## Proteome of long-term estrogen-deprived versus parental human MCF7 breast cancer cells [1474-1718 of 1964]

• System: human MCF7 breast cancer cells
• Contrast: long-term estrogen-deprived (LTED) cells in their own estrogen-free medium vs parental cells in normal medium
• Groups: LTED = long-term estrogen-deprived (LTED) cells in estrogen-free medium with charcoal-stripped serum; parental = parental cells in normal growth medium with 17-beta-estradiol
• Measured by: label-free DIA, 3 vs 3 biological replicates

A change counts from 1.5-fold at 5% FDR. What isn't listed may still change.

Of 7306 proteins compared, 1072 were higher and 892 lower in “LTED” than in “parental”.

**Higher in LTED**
• NR2F2, COUP transcription factor 2  1.7-fold, 3/3 agree
• HDGFL3, Hepatoma-derived growth factor-related protein 3  1.7-fold, 3/3 agree
• PIGG, GPI ethanolamine phosphate transferase 2, catalytic subunit  1.7-fold, 3/3 agree
• MAGED2, Melanoma-associated antigen D2  1.7-fold, 3/3 agree
• SERPINB1, Leukocyte elastase inhibitor  1.7-fold, 3/3 agree
• SAP30L, Histone deacetylase complex subunit SAP30L  1.7-fold, 3/3 agree
• SIGIRR, Single Ig IL-1-related receptor  1.7-fold, 3/3 agree
• VPS13D, Intermembrane lipid transfer protein VPS13D  1.7-fold, 3/3 agree
• FAM177A1, Protein FAM177A1  1.7-fold, 3/3 agree
• CBX5, Chromobox protein homolog 5  1.7-fold, 3/3 agree
• TANGO2, Transport and Golgi organization protein 2 homolog  1.7-fold, 3/3 agree
• RAB11B, Ras-related protein Rab-11B  1.7-fold, 3/3 agree
• FCSK, L-fucose kinase  1.7-fold, 3/3 agree
• ITGA6, Integrin alpha-6  1.7-fold, 3/3 agree
• CUL9, Cullin-9  1.7-fold, 3/3 agree
• PNPLA2, Patatin-like phospholipase domain-containing protein 2  1.7-fold, 3/3 agree
• SYTL1, Synaptotagmin-like protein 1  1.7-fold, 3/3 agree
• SLC6A6, Sodium- and chloride-dependent taurine transporter  1.7-fold, 3/3 agree
• THUMPD3, tRNA (guanine(6)-N(2))-methyltransferase THUMP3  1.7-fold, 3/3 agree
• SDSL, Serine dehydratase-like  1.7-fold, 3/3 agree
• RAB8B, Ras-related protein Rab-8B  1.7-fold, 3/3 agree
• POGLUT1, Protein O-glucosyltransferase 1  1.7-fold, 3/3 agree
• MTMR3, Phosphatidylinositol-3,5-bisphosphate 3-phosphatase MTMR3  1.7-fold, 3/3 agree
• NKAP, NF-kappa-B-activating protein  1.7-fold, 3/3 agree
• TTPAL, Alpha-tocopherol transfer protein-like  1.7-fold, 3/3 agree
• PHGDH, D-3-phosphoglycerate dehydrogenase  1.7-fold, 3/3 agree
• TCP11L1, T-complex protein 11-like protein 1  1.7-fold, 3/3 agree
• BAD, Bcl2-associated agonist of cell death  1.7-fold, 3/3 agree
• SERPINB6, Serpin B6  1.7-fold, 3/3 agree
• MACIR, Macrophage immunometabolism regulator  1.7-fold, 2/2 agree
• NUB1, NEDD8 ultimate buster 1  1.7-fold, 3/3 agree
• B3GALNT1, UDP-GalNAc:beta-1,3-N-acetylgalactosaminyltransferase 1  1.7-fold, 3/3 agree
• FBH1, F-box DNA helicase 1  1.7-fold, 3/3 agree
• RIPOR1, Rho family-interacting cell polarization regulator 1  1.7-fold, 3/3 agree
• PRDX2, Peroxiredoxin-2  1.7-fold, 3/3 agree
• SNX33, Sorting nexin-33  1.7-fold, 3/3 agree
• CNKSR1, Connector enhancer of kinase suppressor of ras 1  1.7-fold, 3/3 agree
• WIPI1, WD repeat domain phosphoinositide-interacting protein 1  1.7-fold, 3/3 agree
• VCPKMT, Protein N-lysine methyltransferase METTL21D  1.7-fold, 3/3 agree
• SLC9A6, Sodium/hydrogen exchanger 6  1.7-fold, 3/3 agree
• CD55, Complement decay-accelerating factor  1.7-fold, 3/3 agree
• PGM3, Phosphoacetylglucosamine mutase  1.7-fold, 3/3 agree
• TLE5, TLE family member 5  1.7-fold, 3/3 agree
• PARVA, Alpha-parvin  1.7-fold, 3/3 agree
• EMC6, ER membrane protein complex subunit 6  1.7-fold, 3/3 agree
• OPLAH, 5-oxoprolinase  1.7-fold, 3/3 agree
• MAPKAP1, Target of rapamycin complex 2 subunit MAPKAP1  1.7-fold, 3/3 agree
• HSD17B12, Very-long-chain 3-oxoacyl-CoA reductase  1.7-fold, 3/3 agree
• MAN2A2, Alpha-mannosidase 2x  1.7-fold, 3/3 agree
• TLE3, Transducin-like enhancer protein 3  1.7-fold, 3/3 agree
• PPP1R12C, Protein phosphatase 1 regulatory subunit 12C  1.7-fold, 3/3 agree
• CMC1, COX assembly mitochondrial protein homolog  1.7-fold, 3/3 agree
• PLD3, 5'-3' exonuclease PLD3  1.7-fold, 3/3 agree
• MPDZ, Multiple PDZ domain protein  1.7-fold, 3/3 agree
• UPRT, Uracil phosphoribosyltransferase homolog  1.7-fold, 3/3 agree
• IRAK4, Interleukin-1 receptor-associated kinase 4  1.7-fold, 3/3 agree
• AIF1L, Allograft inflammatory factor 1-like  1.7-fold, 3/3 agree
• DOCK6, Dedicator of cytokinesis protein 6  1.7-fold, 3/3 agree
• ATG2B, Autophagy-related protein 2 homolog B  1.7-fold, 3/3 agree
• RALGAPA1, Ral GTPase-activating protein subunit alpha-1  1.7-fold, 3/3 agree
• DYRK1A, Dual specificity tyrosine-phosphorylation-regulated kinase 1A  1.7-fold, 3/3 agree
• GOLM2, Protein GOLM2  1.7-fold, 3/3 agree
• MRFAP1, MORF4 family-associated protein 1  1.7-fold, 3/3 agree
• RABL2A/RABL2B, Rab-like protein 2A  1.7-fold, 3/3 agree
• HOOK3, Protein Hook homolog 3  1.7-fold, 3/3 agree
• RPA3, Replication protein A 14 kDa subunit  1.7-fold, 3/3 agree
• LONP1, Lon protease homolog, mitochondrial  1.7-fold, 3/3 agree
• RAB5A, Ras-related protein Rab-5A  1.7-fold, 3/3 agree
• EIF4EBP1, Eukaryotic translation initiation factor 4E-binding protein 1  1.7-fold, 3/3 agree
• STMN1, Stathmin  1.7-fold, 3/3 agree
• C1orf43, Protein C1orf43  1.7-fold, 3/3 agree
• PPP1R7, Protein phosphatase 1 regulatory subunit 7  1.7-fold, 3/3 agree
• TINF2, TERF1-interacting nuclear factor 2  1.7-fold, 3/3 agree
• GPC1, Glypican-1  1.7-fold, 3/3 agree
• DNAJC14, DnaJ homolog subfamily C member 14  1.7-fold, 3/3 agree
• ATG12, Ubiquitin-like protein ATG12  1.7-fold, 3/3 agree
• NFKBIA, NF-kappa-B inhibitor alpha  1.7-fold, 3/3 agree
• MCRIP1, Mapk-regulated corepressor-interacting protein 1  1.7-fold, 3/3 agree
• GLB1, Beta-galactosidase  1.7-fold, 3/3 agree
• MYO9B, Unconventional myosin-IXb  1.7-fold, 3/3 agree
• TCEA2, Transcription elongation factor A protein 2  1.7-fold, 3/3 agree
• NVL, Nuclear valosin-containing protein-like  1.7-fold, 3/3 agree
• TRIM41, E3 ubiquitin-protein ligase TRIM41  1.7-fold, 3/3 agree
• MIA2, Melanoma inhibitory activity protein 2  1.7-fold, 3/3 agree
• NSFL1C, NSFL1 cofactor p47  1.7-fold, 3/3 agree
• SLC25A13, Electrogenic aspartate/glutamate antiporter SLC25A13, mitochondrial  1.7-fold, 3/3 agree
• PRDX1, Peroxiredoxin-1  1.7-fold, 3/3 agree
• AGTPBP1, Cytosolic carboxypeptidase 1  1.7-fold, 3/3 agree
• C2CD2L, Phospholipid transfer protein C2CD2L  1.7-fold, 3/3 agree
• FAM111A, Serine protease FAM111A  1.7-fold, 3/3 agree
• KATNAL1, Katanin p60 ATPase-containing subunit A-like 1  1.7-fold, 3/3 agree
• PITPNB, Phosphatidylinositol transfer protein beta isoform  1.7-fold, 3/3 agree
• FAM169A, Soluble lamin-associated protein of 75 kDa  1.7-fold, 3/3 agree
• DHRSX, Polyprenol dehydrogenase  1.7-fold, 3/3 agree
• SUOX, Sulfite oxidase, mitochondrial  1.7-fold, 3/3 agree
• MTMR12, Myotubularin-related protein 12  1.7-fold, 3/3 agree
• RBCK1, RanBP-type and C3HC4-type zinc finger-containing protein 1  1.7-fold, 3/3 agree
• SLC33A1, Acetyl-coenzyme A transporter 1  1.7-fold, 3/3 agree
• CAPN1, Calpain-1 catalytic subunit  1.7-fold, 3/3 agree
• RNASEL, 2-5A-dependent ribonuclease  1.7-fold, 3/3 agree
• GLUD1, Glutamate dehydrogenase 1, mitochondrial  1.7-fold, 3/3 agree
• DYNC1LI1, Cytoplasmic dynein 1 light intermediate chain 1  1.7-fold, 3/3 agree
• PPP1R11, E3 ubiquitin-protein ligase PPP1R11  1.7-fold, 3/3 agree
• ZNF512, Zinc finger protein 512  1.7-fold, 3/3 agree
• RAB33B, Ras-related protein Rab-33B  1.6-fold, 3/3 agree
• OMA1, Metalloendopeptidase OMA1, mitochondrial  1.6-fold, 3/3 agree
• ENDOG, Endonuclease G, mitochondrial  1.6-fold, 3/3 agree
• ROCK1, Rho-associated protein kinase 1  1.6-fold, 3/3 agree
• ZYG11B, Protein zyg-11 homolog B  1.6-fold, 3/3 agree
• HTATSF1, 17S U2 SnRNP complex component HTATSF1  1.6-fold, 3/3 agree
• MACROH2A2, Core histone macro-H2A.2  1.6-fold, 3/3 agree
• GNA11, Guanine nucleotide-binding protein subunit alpha-11  1.6-fold, 3/3 agree
• MLLT11, Protein AF1q  1.6-fold, 3/3 agree
• KYNU, Kynureninase  1.6-fold, 3/3 agree
• TMUB1, Transmembrane and ubiquitin-like domain-containing protein 1  1.6-fold, 3/3 agree
• ZNF131, Zinc finger protein 131  1.6-fold, 3/3 agree
• H1-0, Histone H1.0  1.6-fold, 3/3 agree
• DYNC2H1, Cytoplasmic dynein 2 heavy chain 1  1.6-fold, 3/3 agree
• GEMIN2, Gem-associated protein 2  1.6-fold, 3/3 agree
• ATF2, Cyclic AMP-dependent transcription factor ATF-2  1.6-fold, 3/3 agree
• RICTOR, Rapamycin-insensitive companion of mTOR  1.6-fold, 3/3 agree
• GAS2L1, GAS2-like protein 1  1.6-fold, 3/3 agree

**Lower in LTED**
• EIF4H, Eukaryotic translation initiation factor 4H  1.6-fold, 3/3 agree
• RTN4IP1, NAD(P)H oxidoreductase RTN4IP1, mitochondrial  1.6-fold, 3/3 agree
• RMND5A, E3 ubiquitin-protein transferase RMND5A  1.6-fold, 3/3 agree
• CBR4, 3-oxoacyl-[acyl-carrier-protein] reductase  1.6-fold, 3/3 agree
• RAB19, Ras-related protein Rab-19  1.6-fold, 3/3 agree
• DDX28, Probable ATP-dependent RNA helicase DDX28  1.6-fold, 3/3 agree
• MIX23, Protein MIX23  1.6-fold, 3/3 agree
• DAP3, Small ribosomal subunit protein mS29  1.6-fold, 3/3 agree
• RNF216, E3 ubiquitin-protein ligase RNF216  1.6-fold, 3/3 agree
• IPO11, Importin-11  1.6-fold, 3/3 agree
• CBL, E3 ubiquitin-protein ligase CBL  1.6-fold, 3/3 agree
• UBQLN4, Ubiquilin-4  1.6-fold, 3/3 agree
• MRPS35, Small ribosomal subunit protein mS35  1.6-fold, 3/3 agree
• AHCYL1, S-adenosylhomocysteine hydrolase-like protein 1  1.6-fold, 3/3 agree
• CEP44, Centrosomal protein of 44 kDa  1.6-fold, 3/3 agree
• RRP36, Ribosomal RNA processing protein 36 homolog  1.6-fold, 3/3 agree
• TAX1BP3, Tax1-binding protein 3  1.6-fold, 3/3 agree
• DNAAF5, Dynein axonemal assembly factor 5  1.6-fold, 3/3 agree
• AATF, Protein AATF  1.6-fold, 3/3 agree
• HPCAL1, Hippocalcin-like protein 1  1.6-fold, 3/3 agree
• CMSS1, Protein CMSS1  1.6-fold, 3/3 agree
• MTSS2, Protein MTSS 2  1.6-fold, 3/3 agree
• RBIS, Ribosomal biogenesis factor  1.6-fold, 3/3 agree
• LRRC42, Leucine-rich repeat-containing protein 42  1.6-fold, 3/3 agree
• EEIG1, Early estrogen-induced gene 1 protein  1.6-fold, 3/3 agree
• SRFBP1, Serum response factor-binding protein 1  1.6-fold, 3/3 agree
• PRRC2B, Protein PRRC2B  1.6-fold, 3/3 agree
• SLC7A11, Cystine/glutamate transporter  1.6-fold, 3/3 agree
• LTO1, Protein LTO1 homolog  1.6-fold, 3/3 agree
• POLR1E, DNA-directed RNA polymerase I subunit RPA49  1.6-fold, 3/3 agree
• RRP1B, Ribosomal RNA processing protein 1 homolog B  1.6-fold, 3/3 agree
• TRMT10C, tRNA methyltransferase 10 homolog C  1.6-fold, 3/3 agree
• ADAR, Double-stranded RNA-specific adenosine deaminase  1.6-fold, 3/3 agree
• MRPL9, Large ribosomal subunit protein bL9m  1.6-fold, 3/3 agree
• PTRH2, Peptidyl-tRNA hydrolase 2, mitochondrial  1.6-fold, 3/3 agree
• RABEPK, Rab9 effector protein with kelch motifs  1.6-fold, 3/3 agree
• VARS1, Valine--tRNA ligase  1.5-fold, 3/3 agree
• PTK7, Inactive tyrosine-protein kinase 7  1.5-fold, 3/3 agree
• WAC, WW domain-containing adapter protein with coiled-coil  1.5-fold, 3/3 agree
• CTDP1, RNA polymerase II subunit A C-terminal domain phosphatase  1.5-fold, 3/3 agree
• BRMS1, Breast cancer metastasis-suppressor 1  1.5-fold, 3/3 agree
• UBAP1, Ubiquitin-associated protein 1  1.5-fold, 3/3 agree
• KLHDC4, Kelch domain-containing protein 4  1.5-fold, 3/3 agree
• SUGP1, SURP and G-patch domain-containing protein 1  1.5-fold, 3/3 agree
• KDM3A, Lysine-specific demethylase 3A  1.5-fold, 3/3 agree
• KPTN, KICSTOR complex protein kaptin  1.5-fold, 3/3 agree
• POM121C, Nuclear envelope pore membrane protein POM 121C  1.5-fold, 3/3 agree
• EPC1, Enhancer of polycomb homolog 1  1.5-fold, 3/3 agree
• MRPL47, Large ribosomal subunit protein uL29m  1.5-fold, 3/3 agree
• PPM1G, Protein phosphatase 1G  1.5-fold, 3/3 agree
• NME2, Nucleoside diphosphate kinase B  1.5-fold, 3/3 agree
• ABCA2, ATP-binding cassette sub-family A member 2  1.5-fold, 3/3 agree
• CDK12, Cyclin-dependent kinase 12  1.5-fold, 3/3 agree
• RCL1, RNA 3'-terminal phosphate cyclase-like protein  1.5-fold, 3/3 agree
• SPDEF, SAM pointed domain-containing Ets transcription factor  1.5-fold, 3/3 agree
• SLC7A2, Cationic amino acid transporter 2  1.5-fold, 3/3 agree
• CKAP4, Cytoskeleton-associated protein 4  1.5-fold, 3/3 agree
• AKAP1, A-kinase anchor protein 1, mitochondrial  1.5-fold, 3/3 agree
• ANKRD11, Ankyrin repeat domain-containing protein 11  1.5-fold, 3/3 agree
• LIMD1, LIM domain-containing protein 1  1.5-fold, 3/3 agree
• TMEM126B, Complex I assembly factor TMEM126B, mitochondrial  1.5-fold, 3/3 agree
• SESTD1, SEC14 domain and spectrin repeat-containing protein 1  1.5-fold, 3/3 agree
• GTF2I, General transcription factor II-I  1.5-fold, 3/3 agree
• NAA16, N-alpha-acetyltransferase 16, NatA auxiliary subunit  1.5-fold, 3/3 agree
• FXR2, RNA-binding protein FXR2  1.5-fold, 3/3 agree
• KLF16, Krueppel-like factor 16  1.5-fold, 3/3 agree
• METTL5, rRNA N(6)-adenosine-methyltransferase METTL5  1.5-fold, 3/3 agree
• ENTPD2, Ectonucleoside triphosphate diphosphohydrolase 2  1.5-fold, 3/3 agree
• CDCA2, Cell division cycle-associated protein 2  1.5-fold, 3/3 agree
• NAA15, N-alpha-acetyltransferase 15, NatA auxiliary subunit  1.5-fold, 3/3 agree
• GPD2, Glycerol-3-phosphate dehydrogenase, mitochondrial  1.5-fold, 3/3 agree
• PNPLA6, Patatin-like phospholipase domain-containing protein 6  1.5-fold, 3/3 agree
• SPDL1, Protein Spindly  1.5-fold, 3/3 agree
• KIF20A, Kinesin-like protein KIF20A  1.5-fold, 3/3 agree
• NECTIN1, Nectin-1  1.5-fold, 3/3 agree
• P4HA1, Prolyl 4-hydroxylase subunit alpha-1  1.5-fold, 3/3 agree
• TRIM25, E3 ubiquitin/ISG15 ligase TRIM25  1.5-fold, 3/3 agree
• SPAG7, Sperm-associated antigen 7  1.5-fold, 3/3 agree
• DHX29, ATP-dependent RNA helicase DHX29  1.5-fold, 3/3 agree
• FOXK1, Forkhead box protein K1  1.5-fold, 3/3 agree
• PEX19, Peroxisomal biogenesis factor 19  1.5-fold, 3/3 agree
• LAMP2, Lysosome-associated membrane glycoprotein 2  1.5-fold, 3/3 agree
• NOC2L, Nucleolar complex protein 2 homolog  1.5-fold, 3/3 agree
• TMEM192, Transmembrane protein 192  1.5-fold, 3/3 agree
• NGDN, Neuroguidin  1.5-fold, 3/3 agree
• HSPH1, Heat shock protein 105 kDa  1.5-fold, 3/3 agree
• CUL2, Cullin-2  1.5-fold, 3/3 agree
• HADHB, Trifunctional enzyme subunit beta, mitochondrial  1.5-fold, 3/3 agree
• HADHA, Trifunctional enzyme subunit alpha, mitochondrial  1.5-fold, 3/3 agree
• RHPN2, Rhophilin-2  1.5-fold, 3/3 agree
• OSBPL1A, Oxysterol-binding protein-related protein 1  1.5-fold, 3/3 agree
• SELENOF, Selenoprotein F  1.5-fold, 3/3 agree
• MRPL21, Large ribosomal subunit protein bL21m  1.5-fold, 3/3 agree
• DNM1L, Dynamin-1-like protein  1.5-fold, 3/3 agree
• NXT1, NTF2-related export protein 1  1.5-fold, 3/3 agree
• ELOVL5, Very long chain fatty acid elongase 5  1.5-fold, 3/3 agree
• DARS2, Aspartate--tRNA ligase, mitochondrial  1.5-fold, 3/3 agree
• RDX, Radixin  1.5-fold, 3/3 agree
• LDAH, Lipid droplet-associated hydrolase  1.5-fold, 3/3 agree
• IFRD1, Interferon-related developmental regulator 1  1.5-fold, 3/3 agree
• LCLAT1, Lysocardiolipin acyltransferase 1  1.5-fold, 3/3 agree
• RPAP3, RNA polymerase II-associated protein 3  1.5-fold, 3/3 agree
• MRPL53, Large ribosomal subunit protein mL53  1.5-fold, 3/3 agree
• IAH1, Isoamyl acetate-hydrolyzing esterase 1 homolog  1.5-fold, 3/3 agree
• VAMP4, Vesicle-associated membrane protein 4  1.5-fold, 3/3 agree
• POMT1, Protein O-mannosyl-transferase 1  1.5-fold, 3/3 agree
• WNK1, Serine/threonine-protein kinase WNK1  1.5-fold, 3/3 agree
• MRPS23, Small ribosomal subunit protein mS23  1.5-fold, 3/3 agree
• PSME1, Proteasome activator complex subunit 1  1.5-fold, 3/3 agree
• UTP14A, U3 small nucleolar RNA-associated protein 14 homolog A  1.5-fold, 3/3 agree
• EPCAM, Epithelial cell adhesion molecule  1.5-fold, 3/3 agree
• TRIM16L, Tripartite motif-containing protein 16-like protein  1.5-fold, 3/3 agree
• PWWP2A, PWWP domain-containing protein 2A  1.5-fold, 3/3 agree
• TACC2, Transforming acidic coiled-coil-containing protein 2  1.5-fold, 3/3 agree
• MRPL24, Large ribosomal subunit protein uL24m  1.5-fold, 3/3 agree
• DGKH, Diacylglycerol kinase eta  1.5-fold, 3/3 agree
• UTP11, Probable U3 small nucleolar RNA-associated protein 11  1.5-fold, 3/3 agree
• ARNT, Aryl hydrocarbon receptor nuclear translocator  1.5-fold, 3/3 agree
• PTPRF, Receptor-type tyrosine-protein phosphatase F  1.5-fold, 3/3 agree
• CSNK1G1, Casein kinase I isoform gamma-1  1.5-fold, 3/3 agree
• OTUD4, OTU domain-containing protein 4  1.5-fold, 3/3 agree
• NPM1, Nucleophosmin  1.5-fold, 3/3 agree
• STRAP, Serine-threonine kinase receptor-associated protein  1.5-fold, 3/3 agree